**TCDM_07681 – C2 NT-type domain-containing protein in Trypanosoma cruzi**

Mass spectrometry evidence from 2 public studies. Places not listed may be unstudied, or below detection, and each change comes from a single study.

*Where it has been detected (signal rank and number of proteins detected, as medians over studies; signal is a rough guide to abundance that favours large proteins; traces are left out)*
cultured cells (Trypanosoma cruzi with Rattus norvegicus): #1500 of 3100 (1 study)
cultured cells: #1700 of 3400 (2 studies, 1400 to 2100)

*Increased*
Trypanosoma cruzi Sylvio X10 cell culture-derived trypomastigotes from infected H9-C2 cardiomyocyte cultures vs Trypanosoma cruzi Sylvio X10 epimastigotes from axenic culture | cell-derived trypomastigotes vs epimastigotes | 1.7× (n=4)